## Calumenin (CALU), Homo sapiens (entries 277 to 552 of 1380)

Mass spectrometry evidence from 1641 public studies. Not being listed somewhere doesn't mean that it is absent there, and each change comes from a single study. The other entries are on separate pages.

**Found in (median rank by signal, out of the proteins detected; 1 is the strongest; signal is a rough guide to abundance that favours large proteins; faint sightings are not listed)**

* EBC-1 cells	rank 370 of 5000 (2 studies, 90 to 650)
* Flp-In 293 cells	rank 460 of 7700 (1 study)
* SNU-C5 cells (Homo sapiens with Escherichia coli)	rank 500 of 9100 (1 study)
* A549 cells (Homo sapiens with Severe acute respiratory syndrome coronavirus 2)	rank 340 of 4100 (4 studies, 210 to 600)
* BEAS-2B cells	rank 380 of 5100 (2 studies, 340 to 430)
* stem cell-derived cerebral organoids	rank 400 of 5600 (1 study)
* NP/inner annulus fibrosus	rank 170 of 990 (1 study)
* kidney organoids	rank 330 of 3800 (2 studies, 310 to 350)
* luminal progenitor cells	rank 410 of 5800 (1 study)
* WM989-A6-G3 cells	rank 91 of 280 (1 study)
* A549-hACE2 cells	rank 440 of 6700 (1 study)
* NBL-S cells	rank 340 of 3900 (1 study)
* pancreatic tumor	rank 390 of 5100 (4 studies, 320 to 520)
* retinal pigment epithelium	rank 460 of 7100 (1 study)
* articular chondrocytes	rank 340 of 4000 (2 studies, 20 to 670)
* 1411H cells	rank 250 of 2100 (1 study)
* RPTEC/TERT1 cells	rank 320 of 3300 (2 studies, 270 to 370)
* A549 cells	rank 430 of 6200 (33 studies, middle half 340 to 590)
* QBI-293 cells	rank 460 of 7000 (1 study)
* lung adenocarcinoma	rank 390 of 4800 (2 studies, 310 to 460)
* LN-229 cells	rank 250 of 2000 (2 studies, 55 to 440)
* Expi293F cells	rank 320 of 3400 (1 study)
* cardiac organoids	rank 400 of 5200 (2 studies, 300 to 510)
* NB4 cells	rank 390 of 4900 (2 studies, 340 to 450)
* epithelial cells	rank 300 of 2900 (1 study)
* urothelial tumor cells	rank 340 of 3700 (1 study)
* LS180 cells	rank 580 of 11000 (1 study)
* LNCaP AI cells	rank 460 of 6700 (1 study)
* NT2-D1 cells	rank 390 of 4800 (1 study)
* H1299 cells	rank 480 of 7300 (3 studies, 480 to 660)
* HGEK-16 gingival keratinocytes	rank 320 of 3100 (1 study)
* low-grade serous ovarian carcinoma cell lines	rank 420 of 5500 (1 study)
* 293T cells (Homo sapiens with Severe acute respiratory syndrome coronavirus 2)	rank 500 of 7600 (1 study)
* Capan-2 cells	rank 280 of 2400 (3 studies, 210 to 280)
* melanoma	rank 490 of 7300 (3 studies, 42 to 820)
* lymphoma cell lines	rank 550 of 9100 (1 study)
* A549-hACE2 cells (Homo sapiens with Severe acute respiratory syndrome coronavirus 2)	rank 470 of 6700 (1 study)
* A375R cells	rank 430 of 5600 (1 study)
* naive pluripotent stem cells	rank 380 of 4300 (1 study)
* mesangial cells	rank 480 of 6800 (1 study)
* N/TERT keratinocytes	rank 400 of 4700 (1 study)
* stem cell-derived cardiomyocyte aggregates	rank 370 of 4000 (1 study)
* SK-BR-3 cells	rank 440 of 5600 (3 studies, 100 to 820)
* neuroblastoma cells	rank 230 of 1600 (3 studies, 52 to 240)
* A1847 cells	rank 390 of 4400 (1 study)
* HCA2 fibroblasts	rank 260 of 2000 (1 study)
* DAOY cells	rank 450 of 5900 (2 studies, 290 to 620)
* head and neck squamous cell carcinoma tumor	rank 570 of 9200 (1 study)
* ovarian tumor	rank 510 of 7300 (3 studies, 280 to 660)
* bone marrow mesenchymal stem cells	rank 380 of 4000 (3 studies, 150 to 510)
* HepAD38 cells	rank 400 of 4400 (1 study)
* skin tumor	rank 480 of 6500 (1 study)
* RPMI-8226 cells	rank 420 of 4900 (3 studies, 350 to 660)
* outer foreskin	rank 150 of 600 (1 study)
* skeletal muscle organoids	rank 180 of 920 (1 study)
* HEK293T cells (Homo sapiens with Severe acute respiratory syndrome coronavirus 2)	rank 440 of 5200 (1 study)
* skin-derived mast cells	rank 390 of 4100 (1 study)
* bone marrow-derived mesenchymal stromal cells	rank 160 of 650 (1 study)
* BE(2)-C cells	rank 450 of 5400 (2 studies, 290 to 610)
* LM3 cells	rank 440 of 5300 (1 study)
* induced pluripotent stem cells	rank 520 of 7200 (19 studies, middle half 370 to 800)
* HGEK-16 gingival keratinocytes (Homo sapiens with Aggregatibacter actinomycetemcomitans)	rank 350 of 3300 (1 study)
* HT-1080 cells	rank 440 of 5000 (5 studies, 260 to 520)
* bronchial epithelial cells	rank 420 of 4600 (2 studies, 270 to 560)
* acute myeloid leukemia cells	rank 410 of 4300 (1 study)
* OPM-2 cells	rank 560 of 8100 (1 study)
* DLD-1 cells	rank 380 of 3800 (9 studies, middle half 300 to 630)
* Ishikawa cells	rank 460 of 5400 (2 studies, 230 to 690)
* lymph node perfusate	rank 240 of 1500 (1 study)
* A549-ACE2 cells (Homo sapiens with Severe acute respiratory syndrome-related coronavirus)	rank 480 of 5700 (1 study)
* GSC456 glioblastoma stem cells	rank 530 of 7000 (1 study)
* adipocytes	rank 390 of 3700 (2 studies, 230 to 550)
* pancreatic tumor stroma	rank 280 of 1900 (1 study)
* neural retina	rank 180 of 810 (1 study)
* nucleus pulposus	rank 180 of 830 (1 study)
* Caki-1 cells	rank 300 of 2200 (3 studies, 210 to 390)
* A2780 cells	rank 500 of 6100 (4 studies, 410 to 540)
* LM2 cells	rank 550 of 7400 (1 study)
* SNU-C5 cells	rank 570 of 8000 (1 study)
* carotid atherosclerotic plaque	rank 350 of 3000 (2 studies, 220 to 480)
* Huh7 xenograft tumor (Homo sapiens with Mus musculus)	rank 430 of 4400 (1 study)
* DU145 cells	rank 510 of 6200 (2 studies, 290 to 730)
* iPSC-derived microglia	rank 450 of 4800 (4 studies, 240 to 1400)
* iPS cells	rank 380 of 3400 (5 studies, 280 to 450)
* stem cell-derived islets	rank 450 of 4700 (1 study)
* MKL-1 cells (Homo sapiens with Merkel cell polyomavirus)	rank 410 of 3900 (1 study)
* EGI-1 cells	rank 500 of 5800 (1 study)
* prostate cancer cells	rank 440 of 4500 (4 studies, 330 to 510)
* 2102Ep cells	rank 370 of 3200 (1 study)
* Hs 766T cells	rank 320 of 2400 (2 studies, 290 to 350)
* AGS cells	rank 480 of 5300 (3 studies, 310 to 500)
* T-REx-293 cells	rank 560 of 7100 (2 studies, 490 to 620)
* oral squamous cell carcinoma	rank 450 of 4600 (1 study)
* lung tumor	rank 460 of 4700 (5 studies, 180 to 720)
* iPSC-derived cardioids	rank 450 of 4600 (1 study)
* 2-cell embryo	rank 520 of 6100 (1 study)
* blood platelets	rank 340 of 2600 (4 studies, 230 to 440)
* exocrine pancreas	rank 510 of 5800 (2 studies, 340 to 680)
* MDA-MB-415 cells	rank 420 of 4000 (1 study)
* inner foreskin	rank 160 of 580 (1 study)
* Merkel cell carcinoma xenograft tumor (Homo sapiens with Mus musculus)	rank 690 of 11000 (1 study)
* 3D bone model	rank 390 of 3300 (1 study)
* colon cancer cells	rank 530 of 6100 (1 study)
* SaOS-2 cells	rank 500 of 5400 (2 studies, 60 to 930)
* cardiac microtissue	rank 390 of 3300 (1 study)
* Caco-2 cells (Homo sapiens with Severe acute respiratory syndrome coronavirus 2)	rank 480 of 5100 (4 studies, 220 to 1200)
* aortic valve	rank 420 of 3800 (1 study)
* iPSC-derived cardiomyocyte differentiation culture	rank 450 of 4400 (1 study)
* 293T cells	rank 500 of 5400 (2 studies, 480 to 520)
* HGEK-16 gingival keratinocytes (Homo sapiens with Aggregatibacter aphrophilus with Aggregatibacter actinomycetemcomitans)	rank 400 of 3300 (1 study)
* germinal vesicle oocytes	rank 530 of 6000 (1 study)
* monocyte-derived macrophages	rank 430 of 3900 (10 studies, middle half 260 to 510)
* endothelial cells	rank 360 of 2700 (2 studies, 40 to 670)
* IMR-32 cells	rank 390 of 3200 (1 study)
* UT-7 cells	rank 530 of 5900 (1 study)
* glioblastoma	rank 410 of 3400 (8 studies, middle half 330 to 680)
* intestine	rank 320 of 2200 (1 study)
* endometrium	rank 440 of 4000 (1 study)
* iPSC-derived neurons	rank 570 of 6800 (6 studies, 390 to 2200)
* HBEC3-KT cells	rank 480 of 4600 (1 study)
* fibroblastic foci	rank 310 of 2000 (2 studies, 290 to 340)
* pheochromocytoma cells	rank 420 of 3600 (1 study)
* brain organoids (Homo sapiens with Oropouche virus)	rank 510 of 5200 (1 study)
* KYSE-270 cells	rank 640 of 8300 (1 study)
* H1688 cells	rank 330 of 2200 (1 study)
* NB1 cells	rank 650 of 8300 (2 studies, 370 to 920)
* HAP1 cells	rank 600 of 7100 (11 studies, middle half 530 to 1100)
* C-28/I2 cells	rank 440 of 3800 (1 study)
* pancreatic cancer cells	rank 560 of 6300 (3 studies, 160 to 570)
* Caki-2 cells	rank 330 of 2100 (2 studies, 260 to 400)
* HEK293 cells	rank 530 of 5500 (52 studies, middle half 400 to 740)
* Ewing sarcoma xenograft tumors (Homo sapiens with Mus musculus)	rank 540 of 5600 (1 study)
* U2OS cells	rank 500 of 4800 (20 studies, middle half 360 to 700)
* A549-ACE2 cells (Homo sapiens with Severe acute respiratory syndrome coronavirus 2)	rank 550 of 5700 (3 studies, 440 to 710)
* muscle-tendon tissue	rank 400 of 3000 (1 study)
* A549-ACE2 cells	rank 550 of 5700 (3 studies, 530 to 680)
* CFPAC-1 cells	rank 340 of 2200 (2 studies, 230 to 460)
* 22Rv1 cells	rank 520 of 5100 (9 studies, middle half 440 to 740)
* Huh-7 Lunet cells	rank 380 of 2700 (1 study)
* intracellular in epithelial cells (Pseudomonas aeruginosa with Homo sapiens)	rank 480 of 4200 (1 study)
* HLE-B3 cells	rank 500 of 4600 (1 study)
* 143B cells	rank 500 of 4500 (1 study)
* urinary bladder	rank 500 of 4600 (1 study)
* NCI-H23 cells	rank 550 of 5400 (2 studies, 180 to 920)
* placental villi	rank 420 of 3200 (1 study)
* MCF7-TR cells	rank 270 of 1300 (1 study)
* SW48 cells	rank 440 of 3400 (1 study)
* SU-DIPGXIII cells	rank 380 of 2600 (1 study)
* colorectal cancer organoids	rank 600 of 6200 (3 studies, 560 to 840)
* KBM-7 cells	rank 660 of 7500 (1 study)
* enteroids	rank 600 of 6300 (1 study)
* HCT116 cells	rank 540 of 5100 (34 studies, middle half 410 to 640)
* SK-OV-3 cells	rank 480 of 3900 (5 studies, 310 to 1200)
* SW480 cells	rank 630 of 6700 (8 studies, middle half 530 to 720)
* platelets	rank 430 of 3100 (7 studies, 150 to 1500)
* bone marrow plasma cells	rank 540 of 4900 (2 studies, 140 to 940)
* iPSC-derived neuronal cells	rank 680 of 7600 (1 study)
* PL45 cells	rank 390 of 2500 (1 study)
* MCF7 cells	rank 500 of 4000 (35 studies, middle half 380 to 840)
* BxPC-3 cells	rank 450 of 3300 (3 studies, 380 to 460)
* Ramos cells	rank 580 of 5500 (4 studies, 470 to 750)
* NALM-6 cells	rank 710 of 8100 (1 study)
* visceral adipose tissue	rank 380 of 2300 (3 studies, 360 to 880)
* colorectal tumor	rank 510 of 4000 (5 studies, 320 to 700)
* ME-1 cells	rank 610 of 5800 (1 study)
* U937 cells	rank 610 of 5800 (5 studies, 450 to 980)
* differentiated neurons	rank 460 of 3200 (1 study)
* MCF7 and T47D cells	rank 690 of 7400 (1 study)
* HK-2 cells	rank 550 of 4600 (2 studies, 88 to 1000)
* liver metastasis	rank 680 of 7000 (1 study)
* SK-MEL-147 cells	rank 730 of 8000 (1 study)
* keratinocytes	rank 520 of 4100 (6 studies, 380 to 1400)
* pancreatic duct-like organoids	rank 590 of 5200 (2 studies, 340 to 850)
* OE33 cells	rank 560 of 4600 (2 studies, 340 to 780)
* HCC1937 cells	rank 530 of 4100 (1 study)
* iPSC-derived midbrain progenitor cells	rank 680 of 6700 (1 study)
* type 2 skeletal muscle fibers	rank 360 of 1900 (1 study)
* pancreatic tumor epithelium	rank 470 of 3200 (1 study)
* UPMM2 cells	rank 460 of 3000 (1 study)
* T47D cells	rank 550 of 4300 (8 studies, middle half 430 to 620)
* Huh7 cells (Homo sapiens with Zika virus)	rank 360 of 1800 (1 study)
* MCF10A cells	rank 490 of 3400 (11 studies, middle half 420 to 660)
* HEK293T cells	rank 600 of 5100 (48 studies, middle half 430 to 800)
* hippocampal graft (Homo sapiens with Mus musculus)	rank 740 of 7600 (1 study)
* KM12SM cells	rank 700 of 6700 (1 study)
* skeletal muscle fibers	rank 400 of 2200 (7 studies, 250 to 750)
* cancer cell lines	rank 720 of 6900 (2 studies, 650 to 780)
* Mast97 cells	rank 810 of 8700 (1 study)
* PEO1 cells	rank 680 of 6300 (1 study)
* embryonic stem cells	rank 730 of 7100 (6 studies, 440 to 910)
* cortical organoids	rank 600 of 4800 (5 studies, 280 to 1100)
* HFF cells infected with parasites (Toxoplasma gondii with Homo sapiens)	rank 550 of 4000 (1 study)
* lymphoblastoid cells	rank 520 of 3600 (2 studies, 500 to 550)
* pleura	rank 650 of 5500 (1 study)
* HMy2.C1R cells	rank 780 of 7700 (1 study)
* SK-N-BE(2) cells (Homo sapiens with Human alphaherpesvirus 3)	rank 660 of 5600 (1 study)
* coronary artery	rank 260 of 880 (1 study)
* AsPC-1 cells	rank 560 of 4000 (3 studies, 290 to 1000)
* RS4;11 cells	rank 680 of 5800 (1 study)
* MO3.13 cells	rank 380 of 1800 (4 studies, 90 to 460)
* Mono-Mac-6 cells	rank 690 of 6000 (1 study)
* UPMM3 cells	rank 510 of 3200 (1 study)
* MIA PaCa-2 cells	rank 640 of 5100 (13 studies, middle half 400 to 730)
* HSC-6 cells	rank 510 of 3200 (1 study)
* SUIT-2 cells	rank 430 of 2300 (2 studies, 350 to 500)
* type 1 skeletal muscle fibers	rank 390 of 1900 (1 study)
* hepatocyte-like cells	rank 520 of 3300 (1 study)
* thoracic aorta	rank 740 of 6800 (1 study)
* THP-1 macrophages	rank 510 of 3200 (11 studies, middle half 320 to 690)
* LP-1 cells	rank 820 of 8100 (1 study)
* medulloblastoma	rank 790 of 7700 (2 studies, 540 to 1000)
* SKOV3-IP1 cells	rank 720 of 6300 (1 study)
* articular cartilage	rank 560 of 3800 (2 studies, 180 to 950)
* internal thoracic artery endothelial cells	rank 500 of 3000 (1 study)
* A549 cells (Homo sapiens with Human adenovirus C serotype 5)	rank 680 of 5600 (1 study)
* SET-2 cells	rank 700 of 5900 (1 study)
* PeTa cells	rank 560 of 3700 (1 study)
* interventricular septum	rank 680 of 5400 (1 study)
* glioma stem cells	rank 780 of 7000 (3 studies, 700 to 1000)
* breast tumor	rank 530 of 3200 (9 studies, middle half 390 to 590)
* breast	rank 610 of 4200 (4 studies, 490 to 970)
* MAST109 cells	rank 870 of 8700 (1 study)
* SiHa cells (Homo sapiens with Human papillomavirus type 16)	rank 590 of 3900 (1 study)
* left ventricle	rank 670 of 5000 (5 studies, 540 to 830)
* KCNR cells	rank 880 of 8700 (1 study)
* urothelial tumoroids	rank 580 of 3800 (1 study)
* OVCAR-3 cells	rank 810 of 7300 (3 studies, 270 to 1200)
* HPAC cells	rank 470 of 2400 (3 studies, 380 to 670)
* buccal epithelial cells	rank 200 of 440 (1 study)
* giant cell tumor of bone cells	rank 800 of 7000 (1 study)
* differentiated SH-SY5Y cells	rank 350 of 1300 (1 study)
* H1792 cells	rank 520 of 2900 (1 study)
* HT-29 cells	rank 840 of 7500 (5 studies, 710 to 1400)
* epidermis of skin equivalent	rank 590 of 3700 (1 study)
* testis	rank 600 of 3900 (2 studies, 580 to 630)
* VCaP cells	rank 780 of 6300 (2 studies, 510 to 1000)
* intestinal epithelial cell monolayers	rank 730 of 5500 (1 study)
* high-grade glioma	rank 580 of 3500 (2 studies, 540 to 620)
* patient-derived tumoroids	rank 800 of 6600 (1 study)
* hepatic progenitor cells	rank 570 of 3400 (1 study)
* brainstem organoids	rank 540 of 3000 (1 study)
* myospheres	rank 490 of 2500 (1 study)
* meninges	rank 550 of 3100 (1 study)
* OV81.2 cells	rank 840 of 7200 (1 study)
* left ventricle myocardium	rank 410 of 1700 (2 studies, 330 to 500)
* iPSC-derived cortical neurons	rank 740 of 5500 (2 studies, 410 to 1100)
* Patu-T cells	rank 520 of 2800 (1 study)
* GP2d cells	rank 790 of 6200 (1 study)
* cortical neurons	rank 470 of 2200 (1 study)
* alveolar type 2 epithelial cells	rank 510 of 2600 (1 study)
* KG-1 cells	rank 780 of 6000 (1 study)
* HaCaT cells (Homo sapiens with Human alphaherpesvirus 1)	rank 770 of 5800 (1 study)
* Kasumi-1 cells	rank 720 of 5000 (2 studies, 660 to 790)
* mammary epithelial and breast cancer cell lines	rank 670 of 4300 (1 study)
* HBLAK cells	rank 500 of 2400 (1 study)
* circulating osteoprogenitor cells	rank 550 of 2900 (1 study)
* K029A cells	rank 830 of 6600 (1 study)
* BT-474 cells	rank 780 of 5800 (4 studies, 370 to 1300)
* motor cortex	rank 570 of 3000 (1 study)
* triple-negative breast cancer cells	rank 490 of 2300 (1 study)
* SW620 cells	rank 840 of 6700 (4 studies, 770 to 1000)
* OCI-AML3 cells	rank 730 of 5100 (2 studies)
* right atrium	rank 750 of 5200 (2 studies, 580 to 920)
* HPAF-II cells	rank 540 of 2700 (3 studies, 290 to 960)
* LUHMES cells	rank 720 of 4700 (2 studies, 650 to 780)
* Hs68 cells	rank 360 of 1200 (1 study)
* MDA-MB-468 cells	rank 780 of 5600 (5 studies, 440 to 1800)
* OV231 cells	rank 890 of 7200 (1 study)
* HPDE cells	rank 530 of 2500 (1 study)
* adrenal gland	rank 840 of 6300 (3 studies, 650 to 850)
* rectal cancer	rank 670 of 4000 (1 study)
* RKO cells	rank 770 of 5200 (9 studies, middle half 390 to 970)
* right ventricle myocardium	rank 550 of 2600 (1 study)
* neural stem cell spheroids	rank 550 of 2600 (1 study)
* PLB-985 cells	rank 820 of 5900 (1 study)
* soleus muscle	rank 740 of 4700 (2 studies, 700 to 770)